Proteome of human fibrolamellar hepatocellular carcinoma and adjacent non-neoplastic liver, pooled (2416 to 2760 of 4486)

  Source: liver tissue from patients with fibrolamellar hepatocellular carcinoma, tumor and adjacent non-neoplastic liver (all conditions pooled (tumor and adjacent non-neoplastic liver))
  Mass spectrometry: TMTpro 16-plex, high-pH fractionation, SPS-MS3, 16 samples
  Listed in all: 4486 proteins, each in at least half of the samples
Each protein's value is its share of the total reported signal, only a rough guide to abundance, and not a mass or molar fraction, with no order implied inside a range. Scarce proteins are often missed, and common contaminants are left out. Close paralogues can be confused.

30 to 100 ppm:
Bile salt export pump (ABCB11); ATP-binding cassette sub-family F member 3 (ABCF3); Abl interactor 1 (ABI1); Actin-binding LIM protein 1 (ABLIM1); Isobutyryl-CoA dehydrogenase, mitochondrial (ACAD8); Cytosolic acyl coenzyme A thioester hydrolase (ACOT7); Low molecular weight phosphotyrosine protein phosphatase (ACP1); Lysosomal acid phosphatase (ACP2); Lysophosphatidic acid phosphatase type 6 (ACP6); Acetyl-coenzyme A synthetase 2-like, mitochondrial (ACSS1); Acetyl-coenzyme A synthetase, cytoplasmic (ACSS2); Acylglycerol kinase, mitochondrial (AGK); Protein AHNAK2 (AHNAK2); CD166 antigen (ALCAM); Dolichyl-phosphate beta-glucosyltransferase (ALG5); AMP deaminase 2 (AMPD2); Ankyrin repeat domain-containing protein 36C (ANKRD36C/ANKRD36); Acidic leucine-rich nuclear phosphoprotein 32 family member E (ANP32E); Apolipoprotein L3 (APOL3); Arf-GAP with Rho-GAP domain, ANK repeat and PH domain-containing protein 1 (ARAP1); ADP-ribosylation factor GTPase-activating protein 2 (ARFGAP2); Rho GTPase-activating protein 25 (ARHGAP25); Rho guanine nucleotide exchange factor 2 (ARHGEF2); E3 ubiquitin-protein ligase ARIH1 (ARIH1); ADP-ribosylation factor-like protein 3 (ARL3); ADP-ribosylation factor-like protein 6-interacting protein 4 (ARL6IP4); Actin-related protein 2/3 complex subunit 1A (ARPC1A); Actin-related protein 2/3 complex subunit 5-like protein (ARPC5L).
Arylsulfatase A (ARSA); ATPase family AAA domain-containing protein 3B (ATAD3B); Ubiquitin-like-conjugating enzyme ATG3 (ATG3); Autophagy protein 5 (ATG5); V-type proton ATPase 116 kDa subunit a 1 (ATP6V0A1); V-type proton ATPase subunit H (ATP6V1H); ATP synthase mitochondrial F1 complex assembly factor 2 (ATPAF2); BAR/IMD domain-containing adapter protein 2-like 1 (BAIAP2L1); Bcl-2-associated transcription factor 1 (BCLAF1); Bactericidal permeability-increasing protein (BPI); Basigin (BSG); Bone marrow stromal antigen 2 (BST2); Transcription factor BTF3 (BTF3); Transcription factor BTF3 homolog 4 (BTF3L4); Calcium/calmodulin-dependent protein kinase type 1D (CAMK1D); Caspase-1 (CASP1); Caveolae-associated protein 2 (CAVIN2); Chromobox protein homolog 1 (CBX1); Mitochondrial potassium channel (CCDC51); CD109 antigen (CD109); HLA class II histocompatibility antigen gamma chain (CD74); Cadherin-related family member 2 (CDHR2); Cyclin-dependent kinase 5 (CDK5); Phosphatidate cytidylyltransferase 2 (CDS2); Complement factor H-related protein 5 (CFHR5); Chromodomain-helicase-DNA-binding protein 4 (CHD4); Chitinase-3-like protein 1 (CHI3L1); Charged multivesicular body protein 2a (CHMP2A).
Chloride channel CLIC-like protein 1 (CLCC1); Tetranectin (CLEC3B); Clathrin light chain A (CLTA); Collagen alpha-1(XV) chain (COL15A1); Collectin-10 (COLEC10); COMM domain-containing protein 3 (COMMD3); COMM domain-containing protein 9 (COMMD9); Cartilage-associated protein (CRTAP); Casein kinase II subunit beta (CSNK2B); Di-N-acetylchitobiase (CTBS); Cytochrome b5 type B (CYB5B); Cytochrome P450 20A1 (CYP20A1); Cytochrome P450 3A5 (CYP3A5); ATP-dependent RNA helicase DDX18 (DDX18); Delta(24)-sterol reductase (DHCR24); Disks large-associated protein 4 (DLGAP4); ATP synthase subunit s, mitochondrial (DMAC2L); Dystrophin (DMD); Dedicator of cytokinesis protein 2 (DOCK2); Dedicator of cytokinesis protein 7 (DOCK7/DOCK6); Dermatopontin (DPT); Deoxyuridine 5'-triphosphate nucleotidohydrolase, mitochondrial (DUT); Enhancer of mRNA-decapping protein 4 (EDC4); Epidermal growth factor receptor (EGFR); Egl nine homolog 1 (EGLN1); Translation initiation factor eIF2B subunit gamma (EIF2B3); Neutrophil elastase (ELANE); Engulfment and cell motility protein 1 (ELMO1).
Elongator complex protein 3 (ELP3); Endoplasmic reticulum membrane protein complex subunit 7 (EMC7); Gamma-enolase (ENO2); Bis(5'-adenosyl)-triphosphatase ENPP4 (ENPP4); Band 4.1-like protein 5 (EPB41L5); Epidermal growth factor receptor kinase substrate 8 (EPS8); Endoplasmic reticulum aminopeptidase 2 (ERAP2); ERI1 exoribonuclease 3 (ERI3); Endoplasmic reticulum lectin 1 (ERLEC1); Exocyst complex component 1 (EXOC1); Exocyst complex component 3-like protein 4 (EXOC3L4); Exocyst complex component 5 (EXOC5); Exocyst complex component 7 (EXOC7); Junctional adhesion molecule A (F11R); Coagulation factor XII (F12); Fatty acid-binding protein 5 (FABP5); FAS-associated factor 1 (FAF1); FAS-associated factor 2 (FAF2); Protein FAM98A (FAM98A); Fanconi anemia group M protein (FANCM); Phenylalanine--tRNA ligase, mitochondrial (FARS2); FAST kinase domain-containing protein 5, mitochondrial (FASTKD5); Filamin-binding LIM protein 1 (FBLIM1); F-box only protein 3 (FBXO3); Low affinity immunoglobulin gamma Fc region receptor III-A (FCGR3A/FCGR3B); FHF complex subunit HOOK interacting protein 2A (FHIP2A); Four and a half LIM domains protein 3 (FHL3); Peptidyl-prolyl cis-trans isomerase FKBP11 (FKBP11).
Peptidyl-prolyl cis-trans isomerase FKBP9 (FKBP9); FAD synthase (FLAD1); Filamin-C (FLNC); Formin-like protein 1 (FMNL1); Fibromodulin (FMOD); FAD-dependent oxidoreductase domain-containing protein 1 (FOXRED1); Alpha-ketoglutarate-dependent dioxygenase FTO (FTO); Frataxin, mitochondrial (FXN); Glucose-6-phosphatase catalytic subunit 1 (G6PC1); 2-amino-3-ketobutyrate coenzyme A ligase, mitochondrial (GCAT); GTP cyclohydrolase 1 feedback regulatory protein (GCHFR); GTPase IMAP family member 8 (GIMAP8); Glycolipid transfer protein (GLTP); Mannose-1-phosphate guanylyltransferase catalytic subunit beta (GMPPB); Guanine nucleotide-binding protein G(I)/G(S)/G(T) subunit beta-1 (GNB1); Golgin subfamily A member 5 (GOLGA5); Protein GOLM2 (GOLM2); Golgi-associated PDZ and coiled-coil motif-containing protein (GOPC); Golgi SNAP receptor complex member 1 (GOSR1); Glycogen [starch] synthase, muscle (GYS1); HBS1-like protein (HBS1L); Holocytochrome c-type synthase (HCCS); Hepatoma-derived growth factor-related protein 2 (HDGFL2); Haloacid dehalogenase-like hydrolase domain-containing 5 (HDHD5); HLA class II histocompatibility antigen, DP alpha 1 chain (HLA-DPA1); High mobility group protein B3 (HMGB3); 4-hydroxy-2-oxoglutarate aldolase, mitochondrial (HOGA1); Protein Hook homolog 1 (HOOK1).
Protein Hook homolog 3 (HOOK3); Histone PARylation factor 1 (HPF1); HCLS1-binding protein 3 (HS1BP3); Hsp70-binding protein 1 (HSPBP1); 17S U2 SnRNP complex component HTATSF1 (HTATSF1); Serine protease HTRA2, mitochondrial (HTRA2); Putative hydroxypyruvate isomerase (HYI); Iron-sulfur cluster assembly factor IBA57, mitochondrial (IBA57); Gamma-interferon-inducible lysosomal thiol reductase (IFI30); Antiviral innate immune response effector IFIT1 (IFIT1); Immunoglobulin kappa variable 3D-11 (IGKV3D-11/IGKV3-11); Alpha-ketoglutarate dehydrogenase component 4 (KGD4); KH domain-containing, RNA-binding, signal transduction-associated protein 1 (KHDRBS1); Sickle tail protein homolog (KIAA1217); Kinesin light chain 4 (KLC4); La-related protein 4B (LARP4B); Leucine--tRNA ligase, mitochondrial (LARS2); Leucine-rich repeat-containing protein 57 (LRRC57); U6 snRNA-associated Sm-like protein LSm6 (LSM6); LYR motif-containing protein 4 (LYRM4); Leucine zipper transcription factor-like protein 1 (LZTFL1); Mitogen-activated protein kinase 14 (MAPK14); Microtubule-associated protein RP/EB family member 2 (MAPRE2); Mitochondrial antiviral-signaling protein (MAVS); Magnesium-dependent phosphatase 1 (MDP1); Protein MEMO1 (MEMO1); Microfibril-associated glycoprotein 4 (MFAP4); Methylated-DNA--protein-cysteine methyltransferase (MGMT).
Microsomal glutathione S-transferase 2 (MGST2); MICOS complex subunit MIC13 (MICOS13); Multiple inositol polyphosphate phosphatase 1 (MINPP1); Matrix metalloproteinase-9 (MMP9); Molybdopterin synthase catalytic subunit (MOCS2); Multiple PDZ domain protein (MPDZ); Large ribosomal subunit protein uL11m (MRPL11); Large ribosomal subunit protein mL40 (MRPL40); Large ribosomal subunit protein mL48 (MRPL48); Small ribosomal subunit protein uS10m (MRPS10); Small ribosomal subunit protein uS7m (MRPS7); RNA-binding protein Musashi homolog 2 (MSI2); Methylsterol monooxygenase 1 (MSMO1); Cytochrome c oxidase subunit 1 (MT-CO1); Translation initiation factor IF-2, mitochondrial (MTIF2); Nucleosome assembly protein 1-like 1 (NAP1L1); N-acetyltransferase 8 (NAT8); Nck-associated protein 1-like (NCKAP1L); NADH dehydrogenase [ubiquinone] 1 alpha subcomplex subunit 2 (NDUFA2); NADH dehydrogenase [ubiquinone] 1 alpha subcomplex assembly factor 4 (NDUFAF4); NADH dehydrogenase [ubiquinone] 1 beta subcomplex subunit 9 (NDUFB9); E3 ubiquitin-protein ligase NEDD4 (NEDD4); Serine/threonine-protein kinase Nek7 (NEK7); Nucleolar and coiled-body phosphoprotein 1 (NOLC1); Probable aminopeptidase NPEPL1 (NPEPL1); N-acetylneuraminate lyase (NPL); Neuroplastin (NPTN); NEDD8 ultimate buster 1 (NUB1).
NudC domain-containing protein 1 (NUDCD1); Nucleotide triphosphate diphosphatase NUDT15 (NUDT15); Bis(5'-nucleosyl)-tetraphosphatase [asymmetrical] (NUDT2); Nuclear pore complex protein Nup107 (NUP107); Nucleoporin Nup43 (NUP43); Nuclear pore complex protein Nup85 (NUP85); Metalloendopeptidase OMA1, mitochondrial (OMA1); tRNA N6-adenosine threonylcarbamoyltransferase (OSGEP); Prolyl 3-hydroxylase 1 (P3H1); Platelet-activating factor acetylhydrolase 2, cytoplasmic (PAFAH2); Beta-parvin (PARVB); Phosphatidylcholine transfer protein (PCTP); Protein RRP5 homolog (PDCD11); Programmed cell death protein 4 (PDCD4); Programmed cell death protein 6 (PDCD6); Chronophin (PDXP); Peroxisomal membrane protein PEX14 (PEX14); Prefoldin subunit 6 (PFDN6); 6-phosphofructo-2-kinase/fructose-2,6-bisphosphatase 2 (PFKFB2); Profilin-2 (PFN2); 5-phosphohydroxy-L-lysine phospho-lyase (PHYKPL); Phosphatidylinositol 4-kinase alpha (PI4KA); Phosphatidylinositol 4-phosphate 3-kinase C2 domain-containing subunit alpha (PIK3C2A); Pirin (PIR); Plakophilin-2 (PKP2); Group XIIB secretory phospholipase A2-like protein (PLA2G12B); Pleckstrin (PLEK); Pleckstrin homology domain-containing family O member 2 (PLEKHO2).
Patatin-like phospholipase domain-containing protein 6 (PNPLA6); Protein O-glucosyltransferase 3 (POGLUT3); DNA-directed RNA polymerases I and III subunit RPAC1 (POLR1C); DNA-directed RNA polymerase II subunit RPB1 (POLR2A); Amidophosphoribosyltransferase (PPAT); Protein phosphatase 1 regulatory subunit 21 (PPP1R21); Serine/threonine-protein phosphatase 2A 56 kDa regulatory subunit alpha isoform (PPP2R5A); Protein phosphatase 3 catalytic subunit alpha (PPP3CA/PPP3CB); Serine/threonine-protein phosphatase 4 regulatory subunit 3A (PPP4R3A/PPP4R3B); Palmitoyl-protein thioesterase 1 (PPT1); Hydroxyproline dehydrogenase (PRODH2); U4/U6 small nuclear ribonucleoprotein Prp31 (PRPF31); Proteasome activator complex subunit 3 (PSME3); Paraspeckle component 1 (PSPC1); Prostacyclin synthase (PTGIS); Protein-tyrosine kinase 2-beta (PTK2B); Peptidyl-tRNA hydrolase 2, mitochondrial (PTRH2); Pseudouridylate synthase 1 homolog (PUS1); Paxillin (PXN); Pyrroline-5-carboxylate reductase 3 (PYCR3); Ras-related protein Rab-12 (RAB12); Ras-related protein Rab-35 (RAB35); Ras-related protein Rab-5A (RAB5A); Ras-related protein Rab-8B (RAB8B); Rab GTPase-activating protein 1 (RABGAP1); Ras-related protein Rap-2b (RAP2B); RAS guanyl-releasing protein 2 (RASGRP2); Ribokinase (RBKS).
RNA-binding protein 8A (RBM8A); Retinol dehydrogenase 13 (RDH13); E3 ubiquitin-protein ligase BRE1B (RNF40); mRNA cap guanine-N(7) methyltransferase (RNMT); Large ribosomal subunit protein eL27 (RPL27); Large ribosomal subunit protein eL36 (RPL36); Large ribosomal subunit protein eL38 (RPL38); Large ribosomal subunit protein P1 (RPLP1); Small ribosomal subunit protein eS27 (RPS27); Small ribosomal subunit protein eS28 (RPS28); Ribosomal protein S6 kinase alpha-1 (RPS6KA1); Ribonucleoside-diphosphate reductase subunit M2 B (RRM2B); RRP12-like protein (RRP12); RUN and FYVE domain-containing protein 1 (RUFY1); Retinoic acid receptor RXR-alpha (RXRA/RXRG); Histone deacetylase complex subunit SAP18 (SAP18); Thialysine N-epsilon-acetyltransferase (SAT2); Scavenger receptor class B member 1 (SCARB1); Selenoprotein H (SELENOH); Septin-6 (SEPTIN6); Septin-8 (SEPTIN8); Serpin B8 (SERPINB8); Plasminogen activator inhibitor 1 (SERPINE1); Splicing factor 3A subunit 2 (SF3A2); Splicing factor 3B subunit 6 (SF3B6); Sideroflexin-5 (SFXN5); Sigma non-opioid intracellular receptor 1 (SIGMAR1); Signal-induced proliferation-associated protein 1 (SIPA1).
NAD-dependent protein deacetylase sirtuin-2 (SIRT2); NAD-dependent protein deacetylase sirtuin-3, mitochondrial (SIRT3); S-phase kinase-associated protein 1 (SKP1); Acetyl-coenzyme A transporter 1 (SLC33A1); Zinc transporter ZIP11 (SLC39A11); SAFB-like transcription modulator (SLTM); Small acidic protein (SMAP); Gamma-synuclein (SNCG); U5 small nuclear ribonucleoprotein 40 kDa protein (SNRNP40); Spermidine synthase (SRM); Serine/arginine repetitive matrix protein 2 (SRRM2); Serine/arginine-rich splicing factor 2 (SRSF2/SRSF8); Serine/arginine-rich splicing factor 3 (SRSF3); Protein phosphatase Slingshot homolog 3 (SSH3); Stimulator of interferon genes protein (STING1); Serine/threonine-protein kinase 10 (STK10); Syntaxin-18 (STX18); Antigen peptide transporter 1 (TAP1); TBC1 domain family member 24 (TBC1D24); F-box-like/WD repeat-containing protein TBL1XR1 (TBL1XR1/TBL1X); Transducin beta-like protein 3 (TBL3); FAST kinase domain-containing protein 4 (TBRG4); Thromboxane-A synthase (TBXAS1); Dimethyladenosine transferase 2, mitochondrial (TFB2M); Fructose-2,6-bisphosphatase TIGAR (TIGAR); Transmembrane protein 120A (TMEM120A); Transmembrane protein 126A (TMEM126A); Thioredoxin-related transmembrane protein 4 (TMX4).
Torsin-1A (TOR1A); Quinone oxidoreductase PIG3 (TP53I3); EKC/KEOPS complex subunit TP53RK (TP53RK); Transformer-2 protein homolog beta (TRA2B); E3 ubiquitin-protein ligase TRIM21 (TRIM21); Triple functional domain protein (TRIO); Thyroid receptor-interacting protein 11 (TRIP11); Thyroid receptor-interacting protein 6 (TRIP6); Telomerase RNA component interacting RNase (TRIR); Multifunctional methyltransferase subunit TRM112-like protein (TRMT112); Transthyretin (TTR); Tubulin beta-3 chain (TUBB3); Splicing factor U2AF 35 kDa subunit (U2AF1); U2 snRNP-associated SURP motif-containing protein (U2SURP); Ubiquitin-conjugating enzyme E2 G1 (UBE2G1); UBX domain-containing protein 1 (UBXN1); Ubiquitin-fold modifier-conjugating enzyme 1 (UFC1); Cytochrome b-c1 complex subunit 8 (UQCRQ); Uroporphyrinogen decarboxylase (UROD); Ubiquitin carboxyl-terminal hydrolase 15 (USP15); Ubiquitin carboxyl-terminal hydrolase 24 (USP24); Vacuolar protein sorting-associated protein 26C (VPS26C); von Willebrand factor A domain-containing protein 1 (VWA1); WASH complex subunit 4 (WASHC4); WW domain-binding protein 11 (WBP11); WD repeat-containing protein 11 (WDR11); WD repeat-containing protein 44 (WDR44); WD repeat-containing protein 91 (WDR91).
5'-3' exoribonuclease 2 (XRN2); Protein YIPF5 (YIPF5); YTH domain-containing family protein 2 (YTHDF2); YTH domain-containing family protein 3 (YTHDF3); Transcriptional repressor protein YY1 (YY1/YY2); Zinc finger RNA-binding protein (ZFR); BUB3-interacting and GLEBS motif-containing protein ZNF207 (ZNF207); Centromere/kinetochore protein zw10 homolog (ZW10); Zinc finger ZZ-type and EF-hand domain-containing protein 1 (ZZEF1).